## pyd – Polychaetoid, isoform O, Drosophila melanogaster

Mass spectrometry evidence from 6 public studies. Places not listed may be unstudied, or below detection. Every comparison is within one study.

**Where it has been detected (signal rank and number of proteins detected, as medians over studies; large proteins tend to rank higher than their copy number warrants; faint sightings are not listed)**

* head; rank 2100 of 5300 (3 studies, 2000 to 2400)
* prepupa; rank 3900 of 6900 (1 study)

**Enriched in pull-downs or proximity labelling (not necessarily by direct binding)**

* Hrp48-GFP pull-down vs GFP alone — anti-GFP pull-downs from ovaries of transgenic Drosophila melanogaster flies — quantified only in Hrp48 (n=3)
* Vasa-GFP pull-down vs GFP alone — anti-GFP pull-downs from ovaries of transgenic Drosophila melanogaster flies — quantified only in Vasa (n=3)
* Cmb:GFP with GFP nanobody-TurboID vs flies without Cmb:GFP — streptavidin pull-downs from testes lysates of Drosophila expressing GFP nanobody-TurboID — quantified only in Cmb:GFP (n=3)